# A0A140VJP2 (Methionine adenosyltransferase 2 subunit beta) in Homo sapiens

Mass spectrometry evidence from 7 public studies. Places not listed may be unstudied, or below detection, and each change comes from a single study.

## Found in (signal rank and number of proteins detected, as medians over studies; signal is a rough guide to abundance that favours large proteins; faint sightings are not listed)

T2 cells — no. 1500 of 4700 (1 study)
coronary artery smooth muscle cells — no. 1500 of 3600 (2 studies, 1500 to 1600)
hTERT-BJ-5ta fibroblasts — no. 1400 of 2300 (1 study)
T24 cells — no. 2200 of 5700 (1 study)
blood platelets — no. 2000 of 4100 (1 study)
craniopharyngioma — no. 3600 of 5300 (1 study)